== Protein content of human KM-12 colorectal cancer cells after 2 h of DMSO vehicle (1 to 373 of 6720) ==

KM-12 is a human colorectal cancer cell line whose growth is driven by a TPM3–NTRK1 gene fusion, which makes the TRKA kinase constantly active. Here the cells were given only the DMSO vehicle for 2 hours, as the control arm of a study testing TRK-targeting degraders, and whole-cell lysates were analysed.

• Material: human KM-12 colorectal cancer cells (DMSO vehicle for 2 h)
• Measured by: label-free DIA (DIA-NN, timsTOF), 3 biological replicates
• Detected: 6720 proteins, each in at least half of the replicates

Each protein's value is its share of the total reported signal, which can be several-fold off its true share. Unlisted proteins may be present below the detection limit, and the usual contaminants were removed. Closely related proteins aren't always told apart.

symbol	protein_id	protein_name	abundance (%)
AGR2	O95994	Anterior gradient protein 2 homolog	0.93
H4C1	P62805	Histone H4	0.87
H2AC18	Q6FI13	Histone H2A type 2-A	0.72
KRT8	P05787	Keratin, type II cytoskeletal 8	0.69
ACTB/ACTG1	P60709	Actin, cytoplasmic 1	0.58
EEF1A1	P68104	Elongation factor 1-alpha 1	0.56
EEF1G	P26641	Elongation factor 1-gamma	0.49
KRT19	P08727	Keratin, type I cytoskeletal 19	0.47
HNRNPC	P07910	Heterogeneous nuclear ribonucleoproteins C1/C2	0.46
ANXA2	P07355	Annexin A2	0.45
KRT18	P05783	Keratin, type I cytoskeletal 18	0.45
HSPA8	P11142	Heat shock cognate 71 kDa protein	0.44
H1-5	P16401	Histone H1.5	0.41
HNRNPA1	P09651	Heterogeneous nuclear ribonucleoprotein A1	0.38
SLC25A5	P05141	ADP/ATP translocase 2	0.37
HSPE1	P61604	10 kDa heat shock protein, mitochondrial	0.37
TUBA1C	Q9BQE3	Tubulin alpha-1C chain	0.35
DDX5	P17844	Probable ATP-dependent RNA helicase DDX5	0.35
RPS9	P46781	Small ribosomal subunit protein uS4	0.34
H2BC12	O60814	Histone H2B type 1-K	0.34
TUBB	P07437	Tubulin beta chain	0.33
HNRNPA2B1	P22626	Heterogeneous nuclear ribonucleoproteins A2/B1	0.33
RPS11	P62280	Small ribosomal subunit protein uS17	0.31
RPL18A	Q02543	Large ribosomal subunit protein eL20	0.31
EIF4A1	P60842	Eukaryotic initiation factor 4A-I	0.31
TUBB4B	P68371	Tubulin beta-4B chain	0.3
RPS16	P62249	Small ribosomal subunit protein uS9	0.3
HSP90AB1	P08238	Heat shock protein HSP 90-beta	0.3
RPL3	P39023	Large ribosomal subunit protein uL3	0.29
SRSF1	Q07955	Serine/arginine-rich splicing factor 1	0.28
H3-3A	P84243	Histone H3.3	0.28
HNRNPK	P61978	Heterogeneous nuclear ribonucleoprotein K	0.27
DDX21	Q9NR30	Nucleolar RNA helicase 2	0.27
RPS15A	P62244	Small ribosomal subunit protein uS8	0.27
HNRNPM	P52272	Heterogeneous nuclear ribonucleoprotein M	0.27
GAPDH	P04406	Glyceraldehyde-3-phosphate dehydrogenase	0.26
DDX39B	Q13838	Spliceosome RNA helicase DDX39B	0.26
RPS28	P62857	Small ribosomal subunit protein eS28	0.26
FAU	P62861	Ubiquitin-like FUBI-ribosomal protein eS30 fusion protein	0.25
RPS18	P62269	Small ribosomal subunit protein uS13	0.25
RPS10	P46783	Small ribosomal subunit protein eS10	0.25
ACTBL2	Q562R1	Beta-actin-like protein 2	0.25
H1-2	P16403	Histone H1.2	0.25
PPIA	P62937	Peptidyl-prolyl cis-trans isomerase A	0.25
PHB1	P35232	Prohibitin 1	0.24
RPL6	Q02878	Large ribosomal subunit protein eL6	0.24
RPS3	P23396	Small ribosomal subunit protein uS3	0.24
HSPA5	P11021	Endoplasmic reticulum chaperone BiP	0.24
NCL	P19338	Nucleolin	0.24
RPLP2	P05387	Large ribosomal subunit protein P2	0.23
VDAC2	P45880	Non-selective voltage-gated ion channel VDAC2	0.23
PLEC	Q15149	Plectin	0.23
HSP90AA1	P07900	Heat shock protein HSP 90-alpha	0.23
HNRNPU	Q00839	Heterogeneous nuclear ribonucleoprotein U	0.22
RPS3A	P61247	Small ribosomal subunit protein eS1	0.22
RPLP0	P05388	Large ribosomal subunit protein uL10	0.22
LMNA	P02545	Prelamin-A/C	0.22
PFN1	P07737	Profilin-1	0.22
PRDX1	Q06830	Peroxiredoxin-1	0.22
MUC5AC	P98088	Mucin-5AC	0.22
S100A6	P06703	Protein S100-A6	0.21
RPS14	P62263	Small ribosomal subunit protein uS11	0.21
ENO1	P06733	Alpha-enolase	0.21
MDH2	P40926	Malate dehydrogenase, mitochondrial	0.21
ATP1B1	P05026	Sodium/potassium-transporting ATPase subunit beta-1	0.21
PHB2	Q99623	Prohibitin-2	0.21
TRIM28	Q13263	Transcription intermediary factor 1-beta	0.21
RPS8	P62241	Small ribosomal subunit protein eS8	0.21
RPL23A	P62750	Large ribosomal subunit protein uL23	0.21
SNRPB	P14678	Small nuclear ribonucleoprotein-associated proteins B and B'	0.21
RPL13	P26373	Large ribosomal subunit protein eL13	0.2
EEF2	P13639	Elongation factor 2	0.2
RPS6	P62753	Small ribosomal subunit protein eS6	0.2
MYH9	P35579	Myosin-9	0.2
PABPC1	P11940	Polyadenylate-binding protein 1	0.2
HNRNPR	O43390	Heterogeneous nuclear ribonucleoprotein R	0.2
PARP1	P09874	Poly [ADP-ribose] polymerase 1	0.2
RPL14	P50914	Large ribosomal subunit protein eL14	0.2
VDAC1	P21796	Non-selective voltage-gated ion channel VDAC1	0.2
HNRNPAB	Q99729	Heterogeneous nuclear ribonucleoprotein A/B	0.2
MT-CO2	P00403	Cytochrome c oxidase subunit 2	0.2
RPL4	P36578	Large ribosomal subunit protein uL4	0.19
EZR	P15311	Ezrin	0.19
PPIB	P23284	Peptidyl-prolyl cis-trans isomerase B	0.19
HSPA7	P48741	Putative heat shock 70 kDa protein 7	0.19
RPL12	P30050	Large ribosomal subunit protein uL11	0.19
RPS19	P39019	Small ribosomal subunit protein eS19	0.18
KRT7	P08729	Keratin, type II cytoskeletal 7	0.18
HNRNPD	Q14103	Heterogeneous nuclear ribonucleoprotein D0	0.18
RPL27A	P46776	Large ribosomal subunit protein uL15	0.18
RBBP4	Q09028	Histone-binding protein RBBP4	0.18
SNRPE	P62304	Small nuclear ribonucleoprotein E	0.18
RPL7	P18124	Large ribosomal subunit protein uL30	0.18
ILF3	Q12906	Interleukin enhancer-binding factor 3	0.18
YWHAE	P62258	14-3-3 protein epsilon	0.18
XRCC5	P13010	X-ray repair cross-complementing protein 5	0.17
HNRNPH1	P31943	Heterogeneous nuclear ribonucleoprotein H	0.17
ACTA1	P68133	Actin, alpha skeletal muscle	0.17
HSPA9	P38646	Stress-70 protein, mitochondrial	0.17
RPL21	P46778	Large ribosomal subunit protein eL21	0.17
RACK1	P63244	Small ribosomal subunit protein RACK1	0.17
RPL15	P61313	Large ribosomal subunit protein eL15	0.17
COX4I1	P13073	Cytochrome c oxidase subunit 4 isoform 1, mitochondrial	0.17
RPL7A	P62424	Large ribosomal subunit protein eL8	0.17
RPL18	Q07020	Large ribosomal subunit protein eL18	0.17
HSPD1	P10809	60 kDa heat shock protein, mitochondrial	0.17
RPS4X	P62701	Small ribosomal subunit protein eS4, X isoform	0.17
RPS24	P62847	Small ribosomal subunit protein eS24	0.17
TMPO	P42166	Lamina-associated polypeptide 2, isoform alpha	0.17
RPL36	Q9Y3U8	Large ribosomal subunit protein eL36	0.17
SYNCRIP	O60506	Heterogeneous nuclear ribonucleoprotein Q	0.16
RPS5	P46782	Small ribosomal subunit protein uS7	0.16
RPS7	P62081	Small ribosomal subunit protein eS7	0.16
ANP32B	Q92688	Acidic leucine-rich nuclear phosphoprotein 32 family member B	0.16
RPS25	P62851	Small ribosomal subunit protein eS25	0.16
MYL6	P60660	Myosin light polypeptide 6	0.16
PKM	P14618	Pyruvate kinase PKM	0.16
CCT8	P50990	T-complex protein 1 subunit theta	0.15
HSP90B1	P14625	Endoplasmin	0.15
RPL24	P83731	Large ribosomal subunit protein eL24	0.15
TUBA4A	P68366	Tubulin alpha-4A chain	0.15
RPL22	P35268	Large ribosomal subunit protein eL22	0.15
RPL38	P63173	Large ribosomal subunit protein eL38	0.15
RPL5	P46777	Large ribosomal subunit protein uL18	0.15
PTBP1	P26599	Polypyrimidine tract-binding protein 1	0.14
YWHAZ	P63104	14-3-3 protein zeta/delta	0.14
AHNAK	Q09666	Neuroblast differentiation-associated protein AHNAK	0.14
ATP5F1B	P06576	ATP synthase F(1) complex subunit beta, mitochondrial	0.14
RPL10	P27635	Large ribosomal subunit protein uL16	0.14
LDHB	P07195	L-lactate dehydrogenase B chain	0.14
FLNB	O75369	Filamin-B	0.14
ILF2	Q12905	Interleukin enhancer-binding factor 2	0.14
ATP5F1A	P25705	ATP synthase F(1) complex subunit alpha, mitochondrial	0.14
RPS29	P62273	Small ribosomal subunit protein uS14	0.14
PCBP2	Q15366	Poly(rC)-binding protein 2	0.14
TAGLN2	P37802	Transgelin-2	0.14
RPL27	P61353	Large ribosomal subunit protein eL27	0.14
ACTN4	O43707	Alpha-actinin-4	0.14
NPM1	P06748	Nucleophosmin	0.13
SF3B2	Q13435	Splicing factor 3B subunit 2	0.13
RPS27L	Q71UM5	Ribosomal protein eS27-like	0.13
RPN1	P04843	Dolichyl-diphosphooligosaccharide--protein glycosyltransferase subunit 1	0.13
EEF1D	P29692	Elongation factor 1-delta	0.13
CANX	P27824	Calnexin	0.13
LMNB1	P20700	Lamin-B1	0.13
RPS23	P62266	Small ribosomal subunit protein uS12	0.13
ANXA5	P08758	Annexin A5	0.13
LRPPRC	P42704	Leucine-rich PPR motif-containing protein, mitochondrial	0.13
RBMX	P38159	RNA-binding motif protein, X chromosome	0.13
NONO	Q15233	Non-POU domain-containing octamer-binding protein	0.13
H2AC21	Q8IUE6	Histone H2A type 2-B	0.13
HP1BP3	Q5SSJ5	Heterochromatin protein 1-binding protein 3	0.13
RPS13	P62277	Small ribosomal subunit protein uS15	0.13
TOP1	P11387	DNA topoisomerase 1	0.13
FLNA	P21333	Filamin-A	0.13
RPS27A	P62979	Ubiquitin-ribosomal protein eS31 fusion protein	0.13
SRSF9	Q13242	Serine/arginine-rich splicing factor 9	0.13
LDHA	P00338	L-lactate dehydrogenase A chain	0.13
DHX9	Q08211	ATP-dependent RNA helicase A	0.12
STIP1	P31948	Stress-induced-phosphoprotein 1	0.12
TOP2A	P11388	DNA topoisomerase 2-alpha	0.12
RPS27	P42677	Small ribosomal subunit protein eS27	0.12
SLC25A3	Q00325	Solute carrier family 25 member 3	0.12
XRCC6	P12956	X-ray repair cross-complementing protein 6	0.12
DDX6	P26196	Probable ATP-dependent RNA helicase DDX6	0.12
SEPTIN2	Q15019	Septin-2	0.12
LRRC59	Q96AG4	Leucine-rich repeat-containing protein 59	0.12
SFPQ	P23246	Splicing factor, proline- and glutamine-rich	0.12
HMGB1	P09429	High mobility group protein B1	0.12
PDIA3	P30101	Protein disulfide-isomerase A3	0.12
RPSA	P08865	Small ribosomal subunit protein uS2	0.12
PGAM1	P18669	Phosphoglycerate mutase 1	0.12
BSG	P35613	Basigin	0.11
RPL29	P47914	Large ribosomal subunit protein eL29	0.11
FARSB	Q9NSD9	Phenylalanine--tRNA ligase beta subunit	0.11
TMED10	P49755	Transmembrane emp24 domain-containing protein 10	0.11
NOP2	P46087	28S rRNA (cytosine(4447)-C(5))-methyltransferase	0.11
COPA	P53621	Coatomer subunit alpha	0.11
DSG2	Q14126	Desmoglein-2	0.11
EEF1B2	P24534	Elongation factor 1-beta	0.11
RPL10A	P62906	Large ribosomal subunit protein uL1	0.11
RPL13A	P40429	Large ribosomal subunit protein uL13	0.11
CFL1	P23528	Cofilin-1	0.11
U2AF1	Q01081	Splicing factor U2AF 35 kDa subunit	0.11
RALYL	Q86SE5	RNA-binding Raly-like protein	0.11
SRSF3	P84103	Serine/arginine-rich splicing factor 3	0.11
RPL36AL	Q969Q0	Ribosomal protein eL42-like	0.11
EIF3E	P60228	Eukaryotic translation initiation factor 3 subunit E	0.11
SF3B1	O75533	Splicing factor 3B subunit 1	0.11
ALDOA	P04075	Fructose-bisphosphate aldolase A	0.11
RPS15	P62841	Small ribosomal subunit protein uS19	0.11
RPS12	P25398	Small ribosomal subunit protein eS12	0.1
SET	Q01105	Protein SET	0.1
EIF3C	Q99613	Eukaryotic translation initiation factor 3 subunit C	0.1
RCC1	P18754	Regulator of chromosome condensation	0.1
EIF4G1	Q04637	Eukaryotic translation initiation factor 4 gamma 1	0.1
NOP58	Q9Y2X3	Nucleolar protein 58	0.1
RPL23	P62829	Large ribosomal subunit protein uL14	0.1
ATP5MG	O75964	ATP synthase F(0) complex subunit g, mitochondrial	0.1
IQGAP1	P46940	Ras GTPase-activating-like protein IQGAP1	0.099
HNRNPA3	P51991	Heterogeneous nuclear ribonucleoprotein A3	0.097
SSRP1	Q08945	FACT complex subunit SSRP1	0.097
RPL26	P61254	Large ribosomal subunit protein uL24	0.097
EIF2S3	P41091	Eukaryotic translation initiation factor 2 subunit 3	0.097
U2AF2	P26368	Splicing factor U2AF 65 kDa subunit	0.096
RPL17	P18621	Large ribosomal subunit protein uL22	0.096
CCT6A	P40227	T-complex protein 1 subunit zeta	0.095
HSPA1A/HSPA1B	P0DMV8	Heat shock 70 kDa protein 1A	0.095
G3BP1	Q13283	Ras GTPase-activating protein-binding protein 1	0.095
CCT3	P49368	T-complex protein 1 subunit gamma	0.095
RCC2	Q9P258	Protein RCC2	0.095
CTSD	P07339	Cathepsin D	0.095
H2AZ2	Q71UI9	Histone H2A.V	0.094
RPS17	P08708	Small ribosomal subunit protein eS17	0.093
SRSF11	Q05519	Serine/arginine-rich splicing factor 11	0.093
SUPT16H	Q9Y5B9	FACT complex subunit SPT16	0.093
RPL8	P62917	Large ribosomal subunit protein uL2	0.093
MLEC	Q14165	Malectin	0.092
ITGB4	P16144	Integrin beta-4	0.092
CLTC	Q00610	Clathrin heavy chain 1	0.09
PYGB	P11216	Glycogen phosphorylase, brain form	0.09
ALDH18A1	P54886	Delta-1-pyrroline-5-carboxylate synthase	0.09
NME2	P22392	Nucleoside diphosphate kinase B	0.09
DDX3X	O00571	ATP-dependent RNA helicase DDX3X	0.089
MTHFD1	P11586	C-1-tetrahydrofolate synthase, cytoplasmic	0.089
RSL1D1	O76021	Ribosomal L1 domain-containing protein 1	0.089
RPL9	P32969	Large ribosomal subunit protein uL6	0.089
COX7A2	P14406	Cytochrome c oxidase subunit 7A2, mitochondrial	0.089
ATP1A1	P05023	Sodium/potassium-transporting ATPase subunit alpha-1	0.088
SNRPD3	P62318	Small nuclear ribonucleoprotein Sm D3	0.088
DDOST	P39656	Dolichyl-diphosphooligosaccharide--protein glycosyltransferase 48 kDa subunit	0.087
MGST1	P10620	Microsomal glutathione S-transferase 1	0.086
DDX17	Q92841	Probable ATP-dependent RNA helicase DDX17	0.086
CYCS	P99999	Cytochrome c	0.086
HNRNPH2	P55795	Heterogeneous nuclear ribonucleoprotein H2	0.085
S100A11	P31949	Protein S100-A11	0.085
DARS1	P14868	Aspartate--tRNA ligase, cytoplasmic	0.085
DDX1	Q92499	ATP-dependent RNA helicase DDX1	0.084
RUVBL1	Q9Y265	RuvB-like 1	0.084
EPB41L2	O43491	Band 4.1-like protein 2	0.084
SNRNP70	P08621	U1 small nuclear ribonucleoprotein 70 kDa	0.084
RPL34	P49207	Large ribosomal subunit protein eL34	0.084
RPL19	P84098	Large ribosomal subunit protein eL19	0.083
ELAVL1	Q15717	ELAV-like protein 1	0.082
DHX15	O43143	ATP-dependent RNA helicase DHX15	0.082
PA2G4	Q9UQ80	Proliferation-associated protein 2G4	0.082
RPL35	P42766	Large ribosomal subunit protein uL29	0.082
GPRC5A	Q8NFJ5	Retinoic acid-induced protein 3	0.081
SNRPA1	P09661	U2 small nuclear ribonucleoprotein A'	0.081
RPS26	P62854	Small ribosomal subunit protein eS26	0.081
EIF6	P56537	Eukaryotic translation initiation factor 6	0.081
RBM3	P98179	RNA-binding protein 3	0.081
SLC2A1	P11166	Solute carrier family 2, facilitated glucose transporter member 1	0.08
SNRNP200	O75643	U5 small nuclear ribonucleoprotein 200 kDa helicase	0.08
CAP1	Q01518	Adenylyl cyclase-associated protein 1	0.08
VCP	P55072	Transitional endoplasmic reticulum ATPase	0.079
SNRPG	P62308	Small nuclear ribonucleoprotein G	0.079
APRT	P07741	Adenine phosphoribosyltransferase	0.079
HSD17B10	Q99714	3-hydroxyacyl-CoA dehydrogenase type-2	0.079
PUF60	Q9UHX1	Poly(U)-binding-splicing factor PUF60	0.078
SEPTIN9	Q9UHD8	Septin-9	0.078
PTBP2	Q9UKA9	Polypyrimidine tract-binding protein 2	0.078
RPS2	P15880	Small ribosomal subunit protein uS5	0.077
CCT4	P50991	T-complex protein 1 subunit delta	0.077
PRPF8	Q6P2Q9	Pre-mRNA-processing-splicing factor 8	0.077
PCNA	P12004	Proliferating cell nuclear antigen	0.076
YBX1	P67809	Y-box-binding protein 1	0.076
H2BC17/H2BC3/H2BC21	P23527	Histone H2B type 1-O	0.076
NDUFA13	Q9P0J0	NADH dehydrogenase [ubiquinone] 1 alpha subcomplex subunit 13	0.076
HNRNPUL2	Q1KMD3	Heterogeneous nuclear ribonucleoprotein U-like protein 2	0.076
SND1	Q7KZF4	Staphylococcal nuclease domain-containing protein 1	0.075
CLIC1	O00299	Chloride intracellular channel protein 1	0.075
EIF3A	Q14152	Eukaryotic translation initiation factor 3 subunit A	0.075
PRDX6	P30041	Peroxiredoxin-6	0.075
JUP	P14923	Junction plakoglobin	0.075
KHDRBS1	Q07666	KH domain-containing, RNA-binding, signal transduction-associated protein 1	0.074
PRDX2	P32119	Peroxiredoxin-2	0.074
DLD	P09622	Dihydrolipoyl dehydrogenase, mitochondrial	0.073
PCBP1	Q15365	Poly(rC)-binding protein 1	0.073
HMGA1	P17096	High mobility group protein HMG-I/HMG-Y	0.073
TAF15	Q92804	TATA-binding protein-associated factor 2N	0.072
SHMT2	P34897	Serine hydroxymethyltransferase, mitochondrial	0.072
ANXA1	P04083	Annexin A1	0.071
TPM3	P06753	Tropomyosin alpha-3 chain	0.071
SF3B3	Q15393	Splicing factor 3B subunit 3	0.071
MCM5	P33992	DNA replication licensing factor MCM5	0.07
UTP20	O75691	Small subunit processome component 20 homolog	0.07
VDAC3	Q9Y277	Non-selective voltage-gated ion channel VDAC3	0.069
RAN	P62826	GTP-binding nuclear protein Ran	0.069
TOMM22	Q9NS69	Mitochondrial import receptor subunit TOM22 homolog	0.069
TPI1	P60174	Triosephosphate isomerase	0.069
PHGDH	O43175	D-3-phosphoglycerate dehydrogenase	0.069
GNAI3	P08754	Guanine nucleotide-binding protein G(i) subunit alpha-3	0.069
PPM1G	O15355	Protein phosphatase 1G	0.069
SPTBN1	Q01082	Spectrin beta chain, non-erythrocytic 1	0.069
AHCY	P23526	Adenosylhomocysteinase	0.069
NMT1	P30419	Glycylpeptide N-tetradecanoyltransferase 1	0.069
BAZ1A	Q9NRL2	Bromodomain adjacent to zinc finger domain protein 1A	0.068
PEBP1	P30086	Phosphatidylethanolamine-binding protein 1	0.068
FUS	P35637	RNA-binding protein FUS	0.067
RPL32	P62910	Large ribosomal subunit protein eL32	0.067
ARF5	P84085	ADP-ribosylation factor 5	0.067
ALYREF	Q86V81	THO complex subunit 4	0.067
SAFB2	Q14151	Scaffold attachment factor B2	0.066
TUFM	P49411	Elongation factor Tu, mitochondrial	0.066
ACIN1	Q9UKV3	Apoptotic chromatin condensation inducer in the nucleus	0.066
MYL12B/MYL12A	O14950	Myosin regulatory light chain 12B	0.066
IARS1	P41252	Isoleucine--tRNA ligase, cytoplasmic	0.065
EIF3G	O75821	Eukaryotic translation initiation factor 3 subunit G	0.065
ATP5MF	P56134	ATP synthase F(0) complex subunit f, mitochondrial	0.065
RPL28	P46779	Large ribosomal subunit protein eL28	0.064
TOMM40	O96008	Mitochondrial import receptor subunit TOM40 homolog	0.064
MAP4	P27816	Microtubule-associated protein 4	0.064
BUB3	O43684	Mitotic checkpoint protein BUB3	0.063
NACA	E9PAV3	Nascent polypeptide-associated complex subunit alpha, muscle-specific form	0.063
OGDH	Q02218	2-oxoglutarate dehydrogenase complex component E1	0.063
PFKP	Q01813	ATP-dependent 6-phosphofructokinase, platelet type	0.063
SLC25A24	Q6NUK1	Mitochondrial adenyl nucleotide antiporter SLC25A24	0.063
PRKDC	P78527	DNA-dependent protein kinase catalytic subunit	0.062
ATP5ME	P56385	ATP synthase F(0) complex subunit e, mitochondrial	0.062
PDLIM1	O00151	PDZ and LIM domain protein 1	0.062
MATR3	P43243	Matrin-3	0.062
ATP5PO	P48047	ATP synthase peripheral stalk subunit OSCP, mitochondrial	0.062
PSPC1	Q8WXF1	Paraspeckle component 1	0.062
EWSR1	Q01844	RNA-binding protein EWS	0.062
PPP2R1A	P30153	Serine/threonine-protein phosphatase 2A 65 kDa regulatory subunit A alpha isoform	0.062
EIF4A3	P38919	Eukaryotic initiation factor 4A-III	0.061
TIMM13	Q9Y5L4	Mitochondrial import inner membrane translocase subunit Tim13	0.061
CAPRIN1	Q14444	Caprin-1	0.061
HDAC1	Q13547	Histone deacetylase 1	0.061
EMG1	Q92979	Ribosomal RNA small subunit methyltransferase NEP1	0.061
RNPS1	Q15287	RNA-binding protein with serine-rich domain 1	0.061
LAD1	O00515	Ladinin-1	0.06
UBE2I	P63279	SUMO-conjugating enzyme UBC9	0.06
UQCR10	Q9UDW1	Cytochrome b-c1 complex subunit 9	0.06
COX6C	P09669	Cytochrome c oxidase subunit 6C	0.06
MISP	Q8IVT2	Mitotic interactor and substrate of PLK1	0.06
STOML2	Q9UJZ1	Stomatin-like protein 2, mitochondrial	0.06
PRPF6	O94906	Pre-mRNA-processing factor 6	0.06
EIF3B	P55884	Eukaryotic translation initiation factor 3 subunit B	0.059
HNRNPDL	O14979	Heterogeneous nuclear ribonucleoprotein D-like	0.059
ERP29	P30040	Endoplasmic reticulum resident protein 29	0.059
GCN1	Q92616	Stalled ribosome sensor GCN1	0.059
CTNNBL1	Q8WYA6	Beta-catenin-like protein 1	0.059
AIFM1	O95831	Apoptosis-inducing factor 1, mitochondrial	0.059
SRRM2	Q9UQ35	Serine/arginine repetitive matrix protein 2	0.059
P4HB	P07237	Protein disulfide-isomerase	0.059
ARPC4	P59998	Actin-related protein 2/3 complex subunit 4	0.059
PPP1CA	P62136	Serine/threonine-protein phosphatase PP1-alpha catalytic subunit	0.059
ANXA3	P12429	Annexin A3	0.059
PSMC3	P17980	26S proteasome regulatory subunit 6A	0.059
RBM39	Q14498	RNA-binding protein 39	0.058
GTF2I	P78347	General transcription factor II-I	0.058
EFTUD2	Q15029	116 kDa U5 small nuclear ribonucleoprotein component	0.058
TRA2B	P62995	Transformer-2 protein homolog beta	0.058
MDH1	P40925	Malate dehydrogenase, cytoplasmic	0.058
TKT	P29401	Transketolase	0.058
FASN	P49327	Fatty acid synthase	0.057
RALB	P11234	Ras-related protein Ral-B	0.057
SPTAN1	Q13813	Spectrin alpha chain, non-erythrocytic 1	0.057
ARCN1	P48444	Coatomer subunit delta	0.057
ATAD3B	Q5T9A4	ATPase family AAA domain-containing protein 3B	0.057
RRBP1	Q9P2E9	Ribosome-binding protein 1	0.057
ERLIN2	O94905	Erlin-2	0.056
PTGES3	Q15185	Prostaglandin E synthase 3	0.056
SSR4	P51571	Translocon-associated protein subunit delta	0.056
SRP9	P49458	Signal recognition particle 9 kDa protein	0.056
MACROH2A1	O75367	Core histone macro-H2A.1	0.056
SRSF7	Q16629	Serine/arginine-rich splicing factor 7	0.056
STRBP	Q96SI9	Spermatid perinuclear RNA-binding protein	0.056
RPS20	P60866	Small ribosomal subunit protein uS10	0.056
EPB41L1	Q9H4G0	Band 4.1-like protein 1	0.056
SUMO2	P61956	Small ubiquitin-related modifier 2	0.056

Keratins 8, 18 and 19 and the secretory-lineage protein AGR2 rank near the top, which fits the epithelial character of colorectal cancer cells. Histones, translation elongation factors, ribosomal proteins and hnRNPs make up much of the rest of the most abundant set.